Glycine max LOC100791669 – SNARE-interacting protein KEULE

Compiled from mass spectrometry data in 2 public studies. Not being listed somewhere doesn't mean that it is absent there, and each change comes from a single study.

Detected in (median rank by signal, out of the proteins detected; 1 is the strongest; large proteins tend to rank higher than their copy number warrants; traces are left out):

• leaf [#3800 of 7200 (1 study)]
• root [#3800 of 5500 (1 study)]

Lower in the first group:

• flooding (2 days) vs non-flooded, in mutant line, in roots including hypocotyl of 4-day-old soybean seedlings, flooding-tolerant mutant line: 1.8x (n=3)